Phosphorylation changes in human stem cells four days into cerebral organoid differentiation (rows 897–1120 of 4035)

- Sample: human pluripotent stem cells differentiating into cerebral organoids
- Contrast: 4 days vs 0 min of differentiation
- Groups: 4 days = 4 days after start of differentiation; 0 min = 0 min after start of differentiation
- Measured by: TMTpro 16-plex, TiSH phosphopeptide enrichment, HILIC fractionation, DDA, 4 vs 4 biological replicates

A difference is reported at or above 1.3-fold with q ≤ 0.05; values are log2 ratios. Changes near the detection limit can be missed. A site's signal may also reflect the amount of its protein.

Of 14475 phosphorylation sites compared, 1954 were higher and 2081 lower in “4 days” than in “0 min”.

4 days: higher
ZC3H6 S1158 (Zinc finger CCCH domain-containing protein 6) [P61129]: +1.1; IP6K1 S127 (Inositol hexakisphosphate kinase 1) [Q92551]: +1.1; MAP1B S1154 (Microtubule-associated protein 1B) [P46821]: +1.1; LRP4 S1887 (Low-density lipoprotein receptor-related protein 4) [O75096]: +1.1; SRC S17 (Proto-oncogene tyrosine-protein kinase Src) [P12931]: +1.1; SHROOM3 S1221 (Protein Shroom3) [Q8TF72]: +1.1; ZCCHC8 T479 (Zinc finger CCHC domain-containing protein 8) [Q6NZY4]: +1.1; MARK3 S411 (MAP/microtubule affinity-regulating kinase 3) [P27448]: +1.1; SAFB S619 (Scaffold attachment factor B1) [Q15424]: +1.1; PLEKHG1 S497 (Pleckstrin homology domain-containing family G member 1) [Q9ULL1]: +1.1; FAM110B S259 (Protein FAM110B) [Q8TC76]: +1.1; CLDN12 S231 (Claudin-12) [P56749]: +1.1; ZEB2 S647 (Zinc finger E-box-binding homeobox 2) [O60315]: +1.1; KIAA1671 S404 (Uncharacterized protein KIAA1671) [Q9BY89]: +1.0; HDGF T200 (Hepatoma-derived growth factor) [P51858]: +1.0; CADPS S91 (Calcium-dependent secretion activator 1) [Q9ULU8]: +1.0; MAP1S S860 (Microtubule-associated protein 1S) [Q66K74]: +1.0; TMCC3 S242 (Transmembrane and coiled-coil domain protein 3) [Q9ULS5]: +1.0.
NES S1030 (Nestin) [P48681]: +1.0; EIF4G1 S704 (Eukaryotic translation initiation factor 4 gamma 1) [Q04637]: +1.0; MEPCE T213 (7SK snRNA methylphosphate capping enzyme) [Q7L2J0]: +1.0; PCM1 S1958 (Pericentriolar material 1 protein) [Q15154]: +1.0; SLC4A7 S233 (Sodium bicarbonate cotransporter 3) [Q9Y6M7]: +1.0; SVIL T852 (Supervillin) [O95425]: +1.0; CAPZA1 S9 (F-actin-capping protein subunit alpha-1) [P52907]: +1.0; ABL2 S655 (Tyrosine-protein kinase ABL2) [P42684]: +1.0; HEG1 S1319 (Protein HEG homolog 1) [Q9ULI3]: +1.0; ZC3H18 S118 (Zinc finger CCCH domain-containing protein 18) [Q86VM9]: +1.0; IKZF4 S491 (Zinc finger protein Eos) [Q9H2S9]: +1.0; BCL9 S857 (B-cell CLL/lymphoma 9 protein) [O00512]: +1.0; SLC39A10 T540 (Zinc transporter ZIP10) [Q9ULF5]: +1.0; PHF6 S199 (PHD finger protein 6) [Q8IWS0]: +1.0; H1-10 S31 (Histone H1.10) [Q92522]: +1.0; ZBTB37 T156 (Zinc finger and BTB domain-containing protein 37) [Q5TC79]: +1.0; CTNND1 S352 (Catenin delta-1) [O60716]: +1.0; ZNF185 S64 (Zinc finger protein 185) [O15231]: +1.0.
ZNF385A S162 (Zinc finger protein 385A) [Q96PM9]: +1.0; MAPK8IP3 S365 (C-Jun-amino-terminal kinase-interacting protein 3) [Q9UPT6]: +1.0; HMBS S2 (Porphobilinogen deaminase) [P08397]: +1.0; TLE3 S240 (Transducin-like enhancer protein 3) [Q04726]: +1.0; IWS1 S333 (Protein IWS1 homolog) [Q96ST2]: +1.0; CTNND2 S1076 (Catenin delta-2) [Q9UQB3]: +1.0; NCOR1 S1281 (Nuclear receptor corepressor 1) [O75376]: +1.0; MSN S384 (Moesin) [P26038]: +1.0; NCOR1 S1472 (Nuclear receptor corepressor 1) [O75376]: +1.0; HTATSF1 S702 (17S U2 SnRNP complex component HTATSF1) [O43719]: +1.0; PKM S249 (Pyruvate kinase PKM) [P14618]: +1.0; MTMR3 S647 (Myotubularin-related protein 3) [Q13615]: +1.0; SVIL T240 (Supervillin) [O95425]: +1.0; CRKL Y207 (Crk-like protein) [P46109]: +1.0; MAP2 S1324 (Microtubule-associated protein 2) [P11137]: +1.0; ZNF385A S160 (Zinc finger protein 385A) [Q96PM9]: +1.0; SLC2A1 T478 (Solute carrier family 2, facilitated glucose transporter member 1) [P11166]: +1.0; CBX1 S89 (Chromobox protein homolog 1) [P83916]: +1.0.
CFL1 S8 (Cofilin-1) [P23528]: +1.0; MAP1B S544 (Microtubule-associated protein 1B) [P46821]: +1.0; MAP1B S832 (Microtubule-associated protein 1B) [P46821]: +1.0; TCF12 S540 (Transcription factor 12) [Q99081]: +1.0; SIPA1L2 T195 (Signal-induced proliferation-associated 1-like protein 2) [Q9P2F8]: +1.0; ARID1A S1751 (AT-rich interactive domain-containing protein 1A) [O14497]: +1.0; BCL9 S917 (B-cell CLL/lymphoma 9 protein) [O00512]: +1.0; UBE2J1 S266 (Ubiquitin-conjugating enzyme E2 J1) [Q9Y385]: +1.0; UHRF1 S657 (E3 ubiquitin-protein ligase UHRF1) [Q96T88]: +1.0; PDCD4 S76 (Programmed cell death protein 4) [Q53EL6]: +1.0; DOCK7 S929 (Dedicator of cytokinesis protein 7) [Q96N67]: +1.0; LMNB1 S210 (Lamin-B1) [P20700]: +1.0; XKR5 S624 (XK-related protein 5) [Q6UX68]: +1.0; ZFP91-CNTF S101 (E3 ubiquitin-protein ligase ZFP91) [A0A0A6YYC7]: +1.0; LNPK S386 (Endoplasmic reticulum junction formation protein lunapark) [Q9C0E8]: +1.0; TNS3 S944 (Tensin-3) [Q68CZ2]: +1.0; ZKSCAN8 S12 (Zinc finger protein with KRAB and SCAN domains 8) [Q15776]: +1.0; KIAA1671 S244 (Uncharacterized protein KIAA1671) [Q9BY89]: +1.0.
MAP1B S1378 (Microtubule-associated protein 1B) [P46821]: +1.0; NCOR1 T1367 (Nuclear receptor corepressor 1) [O75376]: +1.0; CLASP1 S676 (CLIP-associating protein 1) [Q7Z460]: +1.0; MAP2 T1616 (Microtubule-associated protein 2) [P11137]: +1.0; PBX2 S395 (Pre-B-cell leukemia transcription factor 2) [P40425]: +1.0; EPB41L1 S544 (Band 4.1-like protein 1) [Q9H4G0]: +1.0; CDK14 S24 (Cyclin-dependent kinase 14) [O94921]: +1.0; PHC3 S263 (Polyhomeotic-like protein 3) [Q8NDX5]: +1.0; ZNF219 S114 (Zinc finger protein 219) [Q9P2Y4]: +1.0; RHBDF1 S390 (Inactive rhomboid protein 1) [Q96CC6]: +1.0; NCOA5 S51 (Nuclear receptor coactivator 5) [Q9HCD5]: +1.0; CREM S129 (cAMP-responsive element modulator) [Q03060]: +1.0; ZNF740 S72 (Zinc finger protein 740) [Q8NDX6]: +1.0; SOX5 S126 (Transcription factor SOX-5) [P35711]: +1.0; MAP1B S937 (Microtubule-associated protein 1B) [P46821]: +1.0; HDGFL2 S240 (Hepatoma-derived growth factor-related protein 2) [Q7Z4V5]: +1.0; RBMX S249 (RNA-binding motif protein, X chromosome) [P38159]: +1.0; ACIN1 S208 (Apoptotic chromatin condensation inducer in the nucleus) [Q9UKV3]: +1.0.
AKAP13 S1876 (A-kinase anchor protein 13) [Q12802]: +1.0; EPB41L1 S784 (Band 4.1-like protein 1) [Q9H4G0]: +1.0; RPS6KA3 S715 (Ribosomal protein S6 kinase alpha-3) [P51812]: +1.0; YAF2 S167 (YY1-associated factor 2) [Q8IY57]: +1.0; MAP1B S1501 (Microtubule-associated protein 1B) [P46821]: +1.0; MACROH2A2 S173 (Core histone macro-H2A.2) [Q9P0M6]: +1.0; ELFN1 S648 (Protein ELFN1) [P0C7U0]: +1.0; ATP2B1 S1177 (Plasma membrane calcium-transporting ATPase 1) [P20020]: +1.0; SIK3 S626 (Serine/threonine-protein kinase SIK3) [Q9Y2K2]: +1.0; NES S965 (Nestin) [P48681]: +1.0; BCL2L12 S158 (Bcl-2-like protein 12) [Q9HB09]: +1.0; ATP8A1 T28 (Phospholipid-transporting ATPase IA) [Q9Y2Q0]: +1.0; ZBTB14 S190 (Zinc finger and BTB domain-containing protein 14) [O43829]: +1.0; KIAA1217 S1794 (Sickle tail protein homolog) [Q5T5P2]: +1.0; VCL S346 (Vinculin) [P18206]: +1.0; RAPH1 S1183 (Ras-associated and pleckstrin homology domains-containing protein 1) [Q70E73]: +1.0; MAP2 S1480 (Microtubule-associated protein 2) [P11137]: +1.0; SVIL S245 (Supervillin) [O95425]: +1.0.
ZNF326 S478 (DBIRD complex subunit ZNF326) [Q5BKZ1]: +1.0; CDKN1B S10 (Cyclin-dependent kinase inhibitor 1B) [P46527]: +1.0; MAP2 T427 (Microtubule-associated protein 2) [P11137]: +1.0; MAP2 S1353 (Microtubule-associated protein 2) [P11137]: +1.0.

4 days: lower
AAK1 S637 (AP2-associated protein kinase 1) [Q2M2I8]: -1.0; MKI67 S2708 (Proliferation marker protein Ki-67) [P46013]: -1.0; SYN1 S427 (Synapsin-1) [P17600]: -1.0; CRYBG1 S257 (Beta/gamma crystallin domain-containing protein 1) [Q9Y4K1]: -1.0; KIF1A S1312 (Kinesin-like protein KIF1A) [Q12756]: -1.0; PARD6B S11 (Partitioning defective 6 homolog beta) [Q9BYG5]: -1.0; SORBS1 S472 (Sorbin and SH3 domain-containing protein 1) [Q9BX66]: -1.0; NHSL2 S1143 (NHS-like protein 2) [Q5HYW2]: -1.0; RSL1D1 S445 (Ribosomal L1 domain-containing protein 1) [O76021]: -1.0.
MRFAP1L2 S21 (MORF4 family associated protein 1 like 2) [B2RBV5]: -1.0; NOLC1 S397 (Nucleolar and coiled-body phosphoprotein 1) [Q14978]: -1.0; ZNF649 S75 (Zinc finger protein 649) [Q9BS31]: -1.0; VASP T284 (Vasodilator-stimulated phosphoprotein) [P50552]: -1.0; AFDN T1232 (Afadin) [P55196]: -1.0; SHANK2 S727 (SH3 and multiple ankyrin repeat domains protein 2) [H7C1X5]: -1.0; LMO7 T1048 (LIM domain only protein 7) [Q8WWI1]: -1.0; WDR62 T1148 (WD repeat-containing protein 62) [O43379]: -1.0; EPB41L3 S962 (Band 4.1-like protein 3) [Q9Y2J2]: -1.0.
UNG S12 (Uracil-DNA glycosylase) [P13051]: -1.0; ANKRD17 S2067 (Ankyrin repeat domain-containing protein 17) [O75179]: -1.0; TGOLN2 S298 (Trans-Golgi network integral membrane protein 2) [O43493]: -1.0; KRT19 S35 (Keratin, type I cytoskeletal 19) [P08727]: -1.0; PRUNE2 S576 (Protein prune homolog 2) [Q8WUY3]: -1.0; EIF2AK3 S555 (Eukaryotic translation initiation factor 2-alpha kinase 3) [Q9NZJ5]: -1.0; UBAP2 T657 (Ubiquitin-associated protein 2) [Q5T6F2]: -1.0; KRT8 S43 (Keratin, type II cytoskeletal 8) [P05787]: -1.0; FAM83F S4 (Protein FAM83F) [Q8NEG4]: -1.0.
EPB41L3 S9 (Band 4.1-like protein 3) [Q9Y2J2]: -1.0; MFF T138 (Mitochondrial fission factor) [Q9GZY8]: -1.0; THEMIS2 S567 (Protein THEMIS2) [Q5TEJ8]: -1.0; PCDH7 S701 (Protocadherin-7) [H0YAH0]: -1.0; PPP1R1B S102 (Protein phosphatase 1 regulatory subunit 1B) [Q9UD71]: -1.0; PPP1R1B S46 (Protein phosphatase 1 regulatory subunit 1B) [Q9UD71]: -1.0; ILRUN S215 (Protein ILRUN) [Q9H6K1]: -1.0; TRIOBP S88 (TRIO and F-actin-binding protein) [Q9H2D6]: -1.0; LMNA S414 (Prelamin-A/C) [P02545]: -1.0.
VPS11 S924 (Vacuolar protein sorting-associated protein 11 homolog) [Q9H270]: -1.0; WASHC2A S529 (WASH complex subunit 2A) [Q641Q2]: -1.0; PSIP1 S118 (PC4 and SFRS1-interacting protein) [O75475]: -1.0; PPM1J S33 (Protein phosphatase 1J) [Q5JR12]: -1.0; SPAST T303 (Spastin) [Q9UBP0]: -1.0; SRSF7 S221 (Serine/arginine-rich splicing factor 7) [Q16629]: -1.0; ZC3HAV1 S378 (Zinc finger CCCH-type antiviral protein 1) [Q7Z2W4]: -1.0; SORBS1 S350 (Sorbin and SH3 domain-containing protein 1) [Q9BX66]: -1.0; ORC1 S311 (Origin recognition complex subunit 1) [Q13415]: -1.0.
RANBP2 T2610 (E3 SUMO-protein ligase RanBP2) [P49792]: -1.0; AKAP1 S445 (A-kinase anchor protein 1, mitochondrial) [Q92667]: -1.0; INCENP S481 (Inner centromere protein) [Q9NQS7]: -1.0; RSL1D1 S396 (Ribosomal L1 domain-containing protein 1) [O76021]: -1.0; BUB1B S670 (Mitotic checkpoint serine/threonine-protein kinase BUB1 beta) [O60566]: -1.0; TCOF1 S503 (Treacle protein) [Q13428]: -1.0; TRA2A S50 (Transformer-2 protein homolog alpha) [Q13595]: -1.0; SEMA6A S924 (Semaphorin-6A) [Q9H2E6]: -1.0; TNK1 S96 (Non-receptor tyrosine-protein kinase TNK1) [Q13470]: -1.0.
SNAI1 S92 (Zinc finger protein SNAI1) [O95863]: -1.0; MTMR12 S564 (Myotubularin-related protein 12) [Q9C0I1]: -1.0; TAF4B S595 (Transcription initiation factor TFIID subunit 4B) [Q92750]: -1.0; MAP4K4 S717 (Mitogen-activated protein kinase kinase kinase kinase 4) [O95819]: -1.0; SORBS2 S302 (Sorbin and SH3 domain-containing protein 2) [O94875]: -1.0; NAV2 S1241 (Neuron navigator 2) [A0A0A0MTL4]: -1.0; TTF2 S396 (Transcription termination factor 2) [Q9UNY4]: -1.0; ANLN S65 (Anillin) [Q9NQW6]: -1.0; CDKL5 S497 (Cyclin-dependent kinase-like 5) [O76039]: -1.0.
CIC S664 (Protein capicua homolog) [Q96RK0]: -1.0; SEMA6A S796 (Semaphorin-6A) [Q9H2E6]: -1.0; ENAH S508 (Protein enabled homolog) [Q8N8S7]: -1.0; SEMA6D S723 (Semaphorin-6D) [Q8NFY4]: -1.0; RRP1B S736 (Ribosomal RNA processing protein 1 homolog B) [Q14684]: -1.0; DBNL S275 (Drebrin-like protein) [Q9UJU6]: -1.0; CEP131 S150 (Centrosomal protein of 131 kDa) [Q9UPN4]: -1.0; TJP1 T1167 (Tight junction protein ZO-1) [Q07157]: -1.0; NYNRIN T635 (Protein NYNRIN) [Q9P2P1]: -1.0.
NPIPB9 S392 (Nuclear pore complex-interacting protein family member B9) [F8W1W9]: -1.0; NAV1 S362 (Neuron navigator 1) [Q8NEY1]: -1.0; HTATSF1 S407 (17S U2 SnRNP complex component HTATSF1) [O43719]: -1.0; HIST3H2A S123 (Histone H2A type 3) [A0A0U1RR32]: -1.0; TNIK S548 (TRAF2 and NCK-interacting protein kinase) [Q9UKE5]: -1.0; RIF1 S2265 (Telomere-associated protein RIF1) [Q5UIP0]: -1.0; S100A11 S6 (Protein S100-A11) [P31949]: -1.0; MIS18BP1 S634 (Mis18-binding protein 1) [Q6P0N0]: -1.0; ILF3 S384 (Interleukin enhancer-binding factor 3) [Q12906]: -1.0.
SNAP23 S110 (Synaptosomal-associated protein 23) [O00161]: -1.0; MIS18BP1 S110 (Mis18-binding protein 1) [Q6P0N0]: -1.0; BUB1 S655 (Mitotic checkpoint serine/threonine-protein kinase BUB1) [O43683]: -1.0; POLR1G T282 (DNA-directed RNA polymerase I subunit RPA34) [O15446]: -1.0; KIF1A S937 (Kinesin-like protein KIF1A) [Q12756]: -1.0; RPS6 S246 (Small ribosomal subunit protein eS6) [P62753]: -1.0; L1TD1 S557 (LINE-1 type transposase domain-containing protein 1) [Q5T7N2]: -1.0; ZNRF2 S151 (E3 ubiquitin-protein ligase ZNRF2) [Q8NHG8]: -1.0; USP32 S1386 (Ubiquitin carboxyl-terminal hydrolase) [Q8NFA0]: -1.0.
IRF2BPL S547 (Probable E3 ubiquitin-protein ligase IRF2BPL) [Q9H1B7]: -1.0; TJP2 S986 (Tight junction protein 2) [Q9UDY2]: -1.0; EPB41L3 T462 (Band 4.1-like protein 3) [Q9Y2J2]: -1.0; NHSL2 S342 (NHS-like protein 2) [Q5HYW2]: -1.0; MAGI1 S1395 (Membrane-associated guanylate kinase, WW and PDZ domain-containing protein 1) [Q96QZ7]: -1.0; TANK S117 (TRAF family member-associated NF-kappa-B activator) [Q92844]: -1.0; MAP7 S317 (Ensconsin) [Q14244]: -1.0; MYBBP1A S1241 (Myb-binding protein 1A) [Q9BQG0]: -1.0; ARHGAP39 S388 (Rho GTPase-activating protein 39) [Q9C0H5]: -1.0.
CCDC28B S46 (Coiled-coil domain-containing protein 28B) [Q9BUN5]: -1.0; ZNF66 S410 (Putative zinc finger protein 66) [Q6ZN08]: -1.0; ZNF622 S143 (Cytoplasmic 60S subunit biogenesis factor ZNF622) [Q969S3]: -1.0; TBC1D8B S953 (TBC1 domain family member 8B) [Q0IIM8]: -1.0; METTL3 S30 (N(6)-adenosine-methyltransferase catalytic subunit METTL3) [Q86U44]: -1.0; SRSF4 S406 (Serine/arginine-rich splicing factor 4) [Q08170]: -1.0; HELLS S503 (Lymphoid-specific helicase) [Q9NRZ9]: -1.0; ARHGAP4 S419 (Rho GTPase-activating protein 4) [P98171]: -1.0; LMO7 S1510 (LIM domain only protein 7) [Q8WWI1]: -1.0.
RSL1D1 S427 (Ribosomal L1 domain-containing protein 1) [O76021]: -1.0; BNC2 S737 (Zinc finger protein basonuclin-2) [Q6ZN30]: -1.0; RECQL5 S815 (ATP-dependent DNA helicase Q5) [O94762]: -1.0; FGD5 S703 (FYVE, RhoGEF and PH domain-containing protein 5) [Q6ZNL6]: -1.0.